# Plasmodium falciparum PF3D7_0402100, Plasmodium RESA N-terminal domain-containing protein

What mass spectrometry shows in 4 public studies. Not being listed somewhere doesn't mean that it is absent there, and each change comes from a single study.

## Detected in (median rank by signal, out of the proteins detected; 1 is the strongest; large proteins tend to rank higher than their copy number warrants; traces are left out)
cultured cells (Plasmodium falciparum with Homo sapiens) [#310 of 2500 (1 study)]
gametocytes [#750 of 4300 (1 study)]
cultured cells [#750 of 3800 (2 studies, 350 to 1200)]
asexual blood stage (Plasmodium falciparum with Homo sapiens) [#980 of 5900 (1 study)]